## Rattus norvegicus CDK5 regulatory subunit-associated protein 2 (Cdk5rap2)

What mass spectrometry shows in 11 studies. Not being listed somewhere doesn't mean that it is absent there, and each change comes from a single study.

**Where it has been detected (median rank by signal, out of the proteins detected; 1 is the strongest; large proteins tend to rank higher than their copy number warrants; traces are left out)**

• muscle | rank 270 of 1400 (1 study)
• atrial cardiomyocytes | rank 1600 of 4400 (1 study)
• NR8383 cells | rank 1900 of 6000 (1 study)
• spermatids | rank 1600 of 4200 (1 study)
• spleen | rank 1600 of 2600 (1 study)
• lung | rank 1700 of 2700 (1 study)
• kidney | rank 1800 of 2900 (1 study)
• spermatocytes | rank 2200 of 4300 (1 study)
• heart primordium | rank 2900 of 7200 (1 study)
• testis | rank 1900 of 2900 (3 studies, 1300 to 3500)
• cerebellum molecular layer | rank 3400 of 5100 (1 study)
• primitive heart tube | rank 4300 of 7100 (1 study)
• bone marrow mesenchymal stromal cells | rank 4900 of 7300 (1 study)
• INS-1E cells | rank 6600 of 10000 (1 study)

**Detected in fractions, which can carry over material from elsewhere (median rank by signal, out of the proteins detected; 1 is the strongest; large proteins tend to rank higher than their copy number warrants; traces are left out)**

• spermatids, manchette | rank 440 of 1700 (1 study)

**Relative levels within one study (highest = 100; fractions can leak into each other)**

• fractions of INS-1E cells: nucleus 100, cytoplasm 23, whole 20, membranes 15

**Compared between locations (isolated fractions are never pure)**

• Rattus norvegicus INS-1E cells | nucleus vs total lysate | 4.7x higher (n=3)
• Rattus norvegicus | skeletal muscle vs liver, both fresh frozen | quantified only in muscle frozen (n=4)
• Rattus norvegicus | testis vs liver, both fresh frozen | quantified only in testis frozen (n=4)